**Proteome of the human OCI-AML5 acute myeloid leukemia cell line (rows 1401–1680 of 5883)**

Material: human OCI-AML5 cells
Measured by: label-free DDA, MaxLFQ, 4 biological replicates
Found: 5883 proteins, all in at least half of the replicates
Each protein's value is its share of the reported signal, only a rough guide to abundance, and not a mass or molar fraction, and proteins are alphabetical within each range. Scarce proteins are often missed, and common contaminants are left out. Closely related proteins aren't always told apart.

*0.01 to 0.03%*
Putative protein-lysine deacylase ABHD14B (ABHD14B) [Q96IU4]; Beta-actin-like protein 2 (ACTBL2) [Q562R1]; Disintegrin and metalloproteinase domain-containing protein 10 (ADAM10) [O14672]; Proteasomal ubiquitin receptor ADRM1 (ADRM1) [Q16186]; GTP:AMP phosphotransferase AK3, mitochondrial (AK3) [Q9UIJ7]; A-kinase anchor protein 17A (AKAP17A) [Q02040]; Fructose-bisphosphate aldolase C (ALDOC) [P09972]; AP-2 complex subunit mu (AP2M1) [Q96CW1]; Adipocyte plasma membrane-associated protein (APMAP) [Q9HDC9]; RNA helicase aquarius (AQR) [O60306]; Arginine and glutamate-rich protein 1 (ARGLU1) [Q9NWB6]; AT-rich interactive domain-containing protein 1A (ARID1A) [O14497]; AT-rich interactive domain-containing protein 3A (ARID3A) [Q99856]; Armadillo repeat-containing protein 6 (ARMC6) [Q6NXE6]; Apoptosis regulator BAX (BAX) [Q07812]; Branched-chain-amino-acid aminotransferase, cytosolic (BCAT1) [P54687]; Bystin (BYSL) [Q13895]; Splicing factor C9orf78 (C9orf78) [Q9NZ63]; Coiled-coil domain-containing protein 22 (CCDC22) [O60826]; PAT complex subunit CCDC47 (CCDC47) [Q96A33]; Pre-mRNA-processing factor 17 (CDC40) [O60508].
CDKN2A-interacting protein (CDKN2AIP) [Q9NXV6]; Chromosome alignment-maintaining phosphoprotein 1 (CHAMP1) [Q96JM3]; Chromodomain-helicase-DNA-binding protein 1-like (CHD1L) [Q86WJ1]; Charged multivesicular body protein 4b (CHMP4B) [Q9H444]; ATP-dependent Clp protease proteolytic subunit, mitochondrial (CLPP) [Q16740]; ATP-dependent clpX-like chaperone, mitochondrial (CLPX) [O76031]; Cleavage and polyadenylation specificity factor subunit 1 (CPSF1) [Q10570]; Crk-like protein (CRKL) [P46109]; Casein kinase II subunit beta (CSNK2B) [P67870]; Cysteine and glycine-rich protein 1 (CSRP1) [P21291]; Drebrin (DBN1) [Q16643]; Probable ATP-dependent RNA helicase DDX27 (DDX27) [Q96GQ7]; Dynein axonemal assembly factor 5 (DNAAF5) [Q86Y56]; DnaJ homolog subfamily B member 11 (DNAJB11) [Q9UBS4]; DnaJ homolog subfamily C member 2 (DNAJC2) [Q99543]; DnaJ homolog subfamily C member 9 (DNAJC9) [Q8WXX5]; Aspartyl aminopeptidase (DNPEP) [Q9ULA0]; Deoxynucleotidyltransferase terminal-interacting protein 2 (DNTTIP2) [Q5QJE6]; Docking protein 3 (DOK3) [Q7L591]; Dipeptidyl peptidase 2 (DPP7) [Q9UHL4]; Protein dpy-30 homolog (DPY30) [Q9C005].
Cytoplasmic dynein 1 intermediate chain 2 (DYNC1I2) [Q13409]; EH domain-containing protein 1 (EHD1) [Q9H4M9]; ER membrane protein complex subunit 1 (EMC1) [Q8N766]; Emerin (EMD) [P50402]; Erlin-1 (ERLIN1) [O75477]; Ferritin light chain (FTL) [P02792]; Transcriptional repressor p66-alpha (GATAD2A) [Q86YP4]; Golgi-specific brefeldin A-resistance guanine nucleotide exchange factor 1 (GBF1) [Q92538]; GRB10-interacting GYF protein 2 (GIGYF2) [Q6Y7W6]; Glucosamine-6-phosphate deaminase 1 (GNPDA1) [P46926]; Aspartate aminotransferase, cytoplasmic (GOT1) [P17174]; Glutathione peroxidase 7 (GPX7) [Q96SL4]; G-rich sequence factor 1 (GRSF1) [Q12849]; Glutathione S-transferase Mu 1 (GSTM1) [P09488]; Protein HGH1 homolog (HGH1) [Q9BTY7]; High mobility group protein B3 (HMGB3) [O15347]; Non-histone chromosomal protein HMG-17 (HMGN2) [P05204]; Very-long-chain 3-oxoacyl-CoA reductase (HSD17B12) [Q53GQ0]; Isocitrate dehydrogenase [NAD] subunit beta, mitochondrial (IDH3B) [O43837]; Inositol 1,4,5-trisphosphate-gated calcium channel ITPR1 (ITPR1) [Q14643]; Isovaleryl-CoA dehydrogenase, mitochondrial (IVD) [P26440].
Ragulator complex protein LAMTOR5 (LAMTOR5) [O43504]; Cation-dependent mannose-6-phosphate receptor (M6PR) [P20645]; MAP kinase-activating death domain protein (MADD) [Q8WXG6]; Dual specificity mitogen-activated protein kinase kinase 2 (MAP2K2) [P36507]; MAP kinase-activated protein kinase 2 (MAPKAPK2) [P49137]; Protein MEMO1 (MEMO1) [Q9Y316]; Malectin (MLEC) [Q14165]; Methylthioribose-1-phosphate isomerase (MRI1) [Q9BV20]; Large ribosomal subunit protein mL37 (MRPL37) [Q9BZE1]; Small ribosomal subunit protein uS5m (MRPS5) [P82675]; Small ribosomal subunit protein uS9m (MRPS9) [P82933]; S-methyl-5'-thioadenosine phosphorylase (MTAP) [Q13126]; Bifunctional methylenetetrahydrofolate dehydrogenase/cyclohydrolase, mitochondrial (MTHFD2) [P13995]; c-Myc-binding protein (MYCBP) [Q99417]; N-alpha-acetyltransferase 50 (NAA50) [Q9GZZ1]; NEDD8-activating enzyme E1 regulatory subunit (NAE1) [Q13564]; BOS complex subunit NCLN (NCLN) [Q969V3]; Nuclear receptor corepressor 1 (NCOR1) [O75376]; NADH dehydrogenase [ubiquinone] 1 alpha subcomplex subunit 13 (NDUFA13) [Q9P0J0]; NADH dehydrogenase [ubiquinone] 1 alpha subcomplex subunit 9, mitochondrial (NDUFA9) [Q16795]; NADH dehydrogenase [ubiquinone] iron-sulfur protein 7, mitochondrial (NDUFS7) [O75251].
MKI67 FHA domain-interacting nucleolar phosphoprotein (NIFK) [Q9BYG3]; Nucleolar complex protein 3 homolog (NOC3L) [Q8WTT2]; Nucleolar protein 14 (NOP14) [P78316]; Nuclear protein localization protein 4 homolog (NPLOC4) [Q8TAT6]; Cytosolic purine 5'-nucleotidase (NT5C2) [P49902]; Nuclear pore complex protein Nup160 (NUP160) [Q12769]; Nuclear pore glycoprotein p62 (NUP62) [P37198]; Ornithine aminotransferase, mitochondrial (OAT) [P04181]; Serine/threonine-protein kinase OSR1 (OXSR1) [O95747]; Platelet-activating factor acetylhydrolase IB subunit beta (PAFAH1B1) [P43034]; 2',5'-phosphodiesterase 12 (PDE12) [Q6L8Q7]; Pyridoxal kinase (PDXK) [O00764]; Proline-, glutamic acid- and leucine-rich protein 1 (PELP1) [Q8IZL8]; PHD finger-like domain-containing protein 5A (PHF5A) [Q7RTV0]; Peptidyl-prolyl cis-trans isomerase NIMA-interacting 1 (PIN1) [Q13526]; 1-phosphatidylinositol 4,5-bisphosphate phosphodiesterase gamma-2 (PLCG2) [P16885]; Xaa-Arg dipeptidase (PM20D2) [Q8IYS1]; DNA-directed RNA polymerase I subunit RPA1 (POLR1A) [O95602]; Amidophosphoribosyltransferase (PPAT) [Q06203]; Peptidyl-prolyl cis-trans isomerase F, mitochondrial (PPIF) [P30405]; Serine/threonine-protein phosphatase 5 (PPP5C) [P53041].
Protein kinase C delta type (PRKCD) [Q05655]; U4/U6 small nuclear ribonucleoprotein Prp31 (PRPF31) [Q8WWY3]; Proteasome subunit beta type-3 (PSMB3) [P49720]; Pseudouridylate synthase 1 homolog (PUS1) [Q9Y606]; Rab3 GTPase-activating protein catalytic subunit (RAB3GAP1) [Q15042]; Ras-related protein Rab-6A (RAB6A) [P20340]; Splicing factor 45 (RBM17) [Q96I25]; Replication factor C subunit 5 (RFC5) [P40937]; E3 ubiquitin-protein ligase BRE1A (RNF20) [Q5VTR2]; E3 ubiquitin-protein ligase RNF213 (RNF213) [Q63HN8]; E3 ubiquitin-protein ligase BRE1B (RNF40) [O75150]; RNA-binding protein RO60 (RO60) [P10155]; Small ribosomal subunit protein eS4, Y isoform 1 (RPS4Y1) [P22090]; Ribosomal RNA processing protein 1 homolog A (RRP1) [P56182]; Sorting and assembly machinery component 50 homolog (SAMM50) [Q9Y512]; Small COPII coat GTPase SAR1A (SAR1A) [Q9NR31]; Protein SEC13 homolog (SEC13) [P55735]; Superkiller complex protein 8 (SKIC8) [Q9GZS3]; Monocarboxylate transporter 1 (SLC16A1) [P53985]; Mitochondrial adenyl nucleotide antiporter SLC25A24 (SLC25A24) [Q6NUK1]; U1 small nuclear ribonucleoprotein C (SNRPC) [P09234].
Leukosialin (SPN) [P16150]; SRSF protein kinase 1 (SRPK1) [Q96SB4]; Signal transducer and activator of transcription 5A (STAT5A) [P42229]; Serine/threonine-protein kinase 10 (STK10) [O94804]; TBC1 domain family member 5 (TBC1D5) [Q92609]; Thiol S-methyltransferase TMT1B (TMT1B) [Q6UX53]; Thioredoxin-related transmembrane protein 1 (TMX1) [Q9H3N1]; Mitochondrial import receptor subunit TOM34 (TOMM34) [Q15785]; Telomerase RNA component interacting RNase (TRIR) [Q9BQ61]; CCA tRNA nucleotidyltransferase 1, mitochondrial (TRNT1) [Q96Q11]; Elongation factor Ts, mitochondrial (TSFM) [P43897]; Tetratricopeptide repeat protein 1 (TTC1) [Q99614]; Tubulin beta-4A chain (TUBB4A) [P04350]; Thioredoxin domain-containing protein 12 (TXNDC12) [O95881]; E3 ubiquitin-protein ligase UBR5 (UBR5) [O95071]; Ubiquitin carboxyl-terminal hydrolase isozyme L3 (UCHL3) [P15374]; Uroporphyrinogen decarboxylase (UROD) [P06132]; Ubiquitin carboxyl-terminal hydrolase 15 (USP15) [Q9Y4E8]; Ubiquitin carboxyl-terminal hydrolase 9X (USP9X) [Q93008]; U3 small nucleolar RNA-associated protein 14 homolog A (UTP14A) [Q9BVJ6]; Actin nucleation-promoting factor WAS (WAS) [P42768].
WD repeat-containing protein 18 (WDR18) [Q9BV38]; Pre-mRNA-splicing factor SYF1 (XAB2) [Q9HCS7]; YTH domain-containing family protein 3 (YTHDF3) [Q7Z739].

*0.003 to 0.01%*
Acireductone dioxygenase (ADI1) [Q9BV57]; Activity-dependent neuroprotector homeobox protein (ADNP) [Q9H2P0]; ADP-dependent glucokinase (ADPGK) [Q9BRR6]; CD166 antigen (ALCAM) [Q13740]; Aldehyde dehydrogenase family 16 member A1 (ALDH16A1) [Q8IZ83]; ADP-ribosylation factor GTPase-activating protein 2 (ARFGAP2) [Q8N6H7]; ATPase inhibitor, mitochondrial (ATP5IF1) [Q9UII2]; Bridging integrator 2 (BIN2) [Q9UBW5]; Flavin reductase (NADPH) (BLVRB) [P30043]; Leydig cell tumor 10 kDa protein homolog (C19orf53) [Q9UNZ5]; CD180 antigen (CD180) [Q99467]; CD99 antigen (CD99) [P14209]; Parafibromin (CDC73) [Q6P1J9]; Cyclin-dependent kinase 11B (CDK11B/CDK11A) [P21127]; Chloride intracellular channel protein 4 (CLIC4) [Q9Y696]; Mitochondrial disaggregase (CLPB) [Q9H078]; 2',3'-cyclic-nucleotide 3'-phosphodiesterase (CNP) [P09543]; Bifunctional coenzyme A synthase (COASY) [Q13057]; Cleavage and polyadenylation specificity factor subunit 3 (CPSF3) [Q9UKF6]; Cleavage and polyadenylation specificity factor subunit 7 (CPSF7) [Q8N684]; Lysosomal protective protein (CTSA) [P10619]; Small ribosomal subunit protein mS29 (DAP3) [P51398].
DNA damage-binding protein 2 (DDB2) [Q92466]; Probable ATP-dependent RNA helicase DDX47 (DDX47) [Q9H0S4]; Death-inducer obliterator 1 (DIDO1) [Q9BTC0]; tRNA-dihydrouridine(47) synthase [NAD(P)(+)]-like (DUS3L) [Q96G46]; Transmembrane 9 superfamily member (E9PSI1); Ethylmalonyl-CoA decarboxylase (ECHDC1) [Q9NTX5]; Epidermal growth factor receptor substrate 15 (EPS15) [P42566]; Endoplasmic reticulum aminopeptidase 1 (ERAP1) [Q9NZ08]; Protein FAM162A (FAM162A) [Q96A26]; Fanconi anemia group I protein (FANCI) [Q9NVI1]; Lysosomal alpha-glucosidase (GAA) [P10253]; ARF GTPase-activating protein GIT2 (GIT2) [Q14161]; Alpha-galactosidase A (GLA) [P06280]; Glucocorticoid modulatory element-binding protein 2 (GMEB2) [Q9UKD1]; Golgin subfamily B member 1 (GOLGB1) [Q14789]; COP9 signalosome complex subunit 1 (GPS1) [Q13098]; General transcription factor IIF subunit 2 (GTF2F2) [P13984]; Histone deacetylase 2 (HDAC2) [Q92769]; Signal peptide peptidase (HM13) [Q8TCT9]; Insulin-like growth factor 2 mRNA-binding protein 2 (IGF2BP2) [Q9Y6M1]; Protein Red (IK) [Q13123]; Integrin-linked kinase-associated serine/threonine phosphatase 2C (ILKAP) [Q9H0C8].
Integrator complex subunit 3 (INTS3) [Q68E01]; Endoribonuclease LACTB2 (LACTB2) [Q53H82]; Prelamin-A/C (LMNA) [P02545]; U6 snRNA-associated Sm-like protein LSm4 (LSM4) [Q9Y4Z0]; Microtubule-associated protein 1S (MAP1S) [Q66K74]; MAP kinase-activated protein kinase 3 (MAPKAPK3) [Q16644]; Membrane-bound acylglycerophosphatidylinositol O-acyltransferase MBOAT7 (MBOAT7) [Q96N66]; Glutathione S-transferase 3, mitochondrial (MGST3) [O14880]; Melanoma inhibitory activity protein 2 (MIA2) [Q96PC5]; NAD(P)H-hydrate epimerase (NAXE) [Q8NCW5]; Neural cell adhesion molecule 1 (NCAM1) [P13591]; Protein NDRG1 (NDRG1) [Q92597]; NADH dehydrogenase [ubiquinone] 1 alpha subcomplex subunit 10, mitochondrial (NDUFA10) [O95299]; Acyl carrier protein, mitochondrial (NDUFAB1) [O14561]; Protein NipSnap homolog 3A (NIPSNAP3A) [Q9UFN0]; RNA-binding protein NOB1 (NOB1) [Q9ULX3]; Nucleolar complex protein 2 homolog (NOC2L) [Q9Y3T9]; Nucleolar complex protein 4 homolog (NOC4L) [Q9BVI4]; Nucleolar protein 6 (NOL6) [Q9H6R4]; 5'-nucleotidase domain-containing protein 1 (NT5DC1) [Q5TFE4]; Cancer-related nucleoside-triphosphatase (NTPCR) [Q9BSD7]; Nucleoporin p54 (NUP54) [Q7Z3B4].
Nuclear pore complex protein Nup85 (NUP85) [Q9BW27]; Platelet-activating factor acetylhydrolase IB subunit alpha2 (PAFAH1B2) [P68402]; Poly(A) polymerase alpha (PAPOLA) [P51003]; Gamma-parvin (PARVG) [Q9HBI0]; Protein polybromo-1 (PBRM1) [Q86U86]; Programmed cell death protein 6 (PDCD6) [O75340]; Platelet endothelial cell adhesion molecule (PECAM1) [P16284]; 14 kDa phosphohistidine phosphatase (PHPT1) [Q9NRX4]; Cytosolic phospholipase A2 (PLA2G4A) [P47712]; 1-phosphatidylinositol 4,5-bisphosphate phosphodiesterase beta-2 (PLCB2) [Q00722]; Plexin-B2 (PLXNB2) [O15031]; DNA-directed RNA polymerase, mitochondrial (POLRMT) [O00411]; Protein phosphatase 1 regulatory subunit 7 (PPP1R7) [Q15435]; Nuclear inhibitor of protein phosphatase 1 (PPP1R8) [Q12972]; Proteasome subunit beta type-10 (PSMB10) [P40306]; Proteasome activator complex subunit 4 (PSME4) [Q14997]; Tyrosine-protein phosphatase non-receptor type 7 (PTPN7) [P35236]; Putative peptidyl-tRNA hydrolase PTRHD1 (PTRHD1) [Q6GMV3]; Pseudouridylate synthase 7 homolog (PUS7) [Q96PZ0]; Periodic tryptophan protein 2 homolog (PWP2) [Q15269]; KH domain-containing RNA-binding protein QKI (QKI) [Q96PU8]; Ras-related protein Rab-35 (RAB35) [Q15286].
Ran-binding protein 3 (RANBP3) [Q9H6Z4]; RAS protein activator like-3 (RASAL3) [Q86YV0]; RNA-binding protein 10 (RBM10) [P98175]; RNA-binding protein 15 (RBM15) [Q96T37]; Replication factor C subunit 2 (RFC2) [P35250]; Replication factor C subunit 3 (RFC3) [P40938]; Regulator of G-protein signaling 10 (RGS10) [O43665]; Rho-associated protein kinase 2 (ROCK2) [O75116]; RNA polymerase II-associated protein 3 (RPAP3) [Q9H6T3]; Large ribosomal subunit protein uL29 (RPL35) [P42766]; Ribonucleoside-diphosphate reductase subunit M2 (RRM2) [P31350]; Secernin-1 (SCRN1) [Q12765]; N-terminal kinase-like protein (SCYL1) [Q96KG9]; Splicing factor 3B subunit 6 (SF3B6) [Q9Y3B4]; Monocarboxylate transporter 4 (SLC16A3) [O15427]; Tricarboxylate transport protein, mitochondrial (SLC25A1) [P53007]; SWI/SNF-related matrix-associated actin-dependent regulator of chromatin subfamily E member 1 (SMARCE1) [Q969G3]; Sorting nexin-6 (SNX6) [Q9UNH7]; Sortilin-related receptor (SORL1) [Q92673]; Translocon-associated protein subunit alpha (SSR1) [P43307]; Cohesin subunit SA-2 (STAG2) [Q8N3U4]; Serine/threonine-protein kinase 4 (STK4) [Q13043].
Succinate--CoA ligase [ADP-forming] subunit beta, mitochondrial (SUCLA2) [Q9P2R7]; Small ubiquitin-related modifier 1 (SUMO1) [P63165]; Serine/threonine-protein kinase TAO3 (TAOK3) [Q9H2K8]; THO complex subunit 3 (THOC3) [Q96J01]; Transmembrane protein 43 (TMEM43) [Q9BTV4]; Mitochondrial import receptor subunit TOM22 homolog (TOMM22) [Q9NS69]; E3 ubiquitin-protein ligase TRIP12 (TRIP12) [Q14669]; tRNA (guanine(26)-N(2))-dimethyltransferase (TRMT1) [Q9NXH9]; Pre-rRNA-processing protein TSR1 homolog (TSR1) [Q2NL82]; Tubulin alpha-1C chain (TUBA1C) [Q9BQE3]; (E3-independent) E2 ubiquitin-conjugating enzyme (UBE2O) [Q9C0C9]; Ubiquilin-4 (UBQLN4) [Q9NRR5]; Protein unc-13 homolog D (UNC13D) [Q70J99]; Utrophin (UTRN) [P46939]; Vacuolar protein sorting-associated protein 26A (VPS26A) [O75436]; WASH complex subunit 2A (WASHC2A) [Q641Q2]; WD repeat- and FYVE domain-containing protein 4 (WDFY4) [Q6ZS81]; WD repeat-containing protein 82 (WDR82) [Q6UXN9]; Zinc finger E-box-binding homeobox 2 (ZEB2) [O60315]; Zinc finger Ran-binding domain-containing protein 2 (ZRANB2) [O95218].